**Rattus norvegicus Nrxn1 Neurexin-1 [Q63372]**

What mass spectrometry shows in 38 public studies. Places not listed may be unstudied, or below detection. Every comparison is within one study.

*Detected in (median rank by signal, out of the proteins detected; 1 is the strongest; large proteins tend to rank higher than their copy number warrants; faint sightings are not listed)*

medial amygdala [#540 of 4500 (1 study)]
cerebrospinal fluid [#240 of 730 (2 studies, 170 to 310)]
neurointermediate lobe of pituitary [#940 of 7400 (2 studies, 870 to 1000)]
lateral septum [#700 of 3800 (1 study)]
hippocampus [#830 of 4400 (9 studies, middle half 700 to 890)]
neocortex [#750 of 3300 (1 study)]
frontal cortex [#1000 of 5800 (2 studies, 420 to 1600)]
medial prefrontal cortex [#1000 of 4500 (1 study)]
nucleus accumbens [#1200 of 5900 (2 studies, 660 to 1800)]
cerebral cortex [#1000 of 3900 (1 study)]
brain [#1000 of 3300 (7 studies, 860 to 1700)]
cortical neurons [#1600 of 4700 (1 study)]
spinal cord [#2000 of 5500 (4 studies, 1900 to 3100)]
cerebellum molecular layer [#2300 of 5100 (1 study)]
cultured neuronal cells [#3600 of 6300 (1 study)]
INS-1E cells [#5100 of 10000 (1 study)]

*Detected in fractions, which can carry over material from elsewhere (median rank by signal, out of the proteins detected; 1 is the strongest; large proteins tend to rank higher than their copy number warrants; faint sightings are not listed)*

cortical neurons, cell surface [#67 of 830 (1 study)]
frontal cortex, synaptosomes [#290 of 6700 (1 study)]
hippocampus, synaptoneurosomes [#290 of 3800 (1 study)]
cultured neuronal cells, culture medium [#400 of 2900 (1 study)]
PC12 cells, culture medium [#540 of 1900 (1 study)]
INS-1E cells, nucleus [#2500 of 9300 (1 study)]

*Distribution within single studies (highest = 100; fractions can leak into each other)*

brain 100, lung 13
fractions of INS-1E cells: nucleus 100, membranes 34, whole 28, cytoplasm 6

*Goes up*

secreted proteins in the culture medium of rat PC12 cells | VAMP7 knockout vs wild type | 2.9-fold (n=3)

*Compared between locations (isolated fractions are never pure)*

Rattus norvegicus INS-1E cells | cytoplasm vs total lysate | 5.9-fold lower (n=3)
Rattus norvegicus INS-1E cells | nucleus vs total lysate | 3.3-fold higher (n=3)
Rattus norvegicus | liver vs brain | quantified only in brain (n=8, technical repeats)